## LOC100282324 (S-adenosylmethionine synthase), Zea mays [K7VC35]

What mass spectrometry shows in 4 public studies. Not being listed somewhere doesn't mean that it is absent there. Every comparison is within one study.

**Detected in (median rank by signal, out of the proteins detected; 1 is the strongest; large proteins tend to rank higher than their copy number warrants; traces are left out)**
  root	no. 270 of 1600 (2 studies, 220 to 320)
  callus	no. 280 of 1400 (1 study)
  embryo	no. 790 of 1700 (1 study)

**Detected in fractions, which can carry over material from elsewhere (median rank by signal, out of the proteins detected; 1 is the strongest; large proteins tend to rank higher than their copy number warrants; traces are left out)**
  root, soluble fraction	no. 53 of 1100 (1 study)

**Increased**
  callus induced in culture from immature zygotic embryos of maize Tuxpeño VS-535 vs immature zygotic embryos of maize Tuxpeño VS-535; callus induced from immature embryo (one month) vs immature embryo: 3.6x (n=3)
  callus induced in culture from mature zygotic embryos of maize Tuxpeño VS-535 vs mature zygotic embryos of maize Tuxpeño VS-535; callus induced from mature embryo (one month) vs mature embryo: quantified only in Callus from mature (n=3)

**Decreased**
  mature zygotic embryos of maize Tuxpeño VS-535 vs immature zygotic embryos of maize Tuxpeño VS-535; mature embryo vs immature embryo: quantified only in Immature embryo (n=3)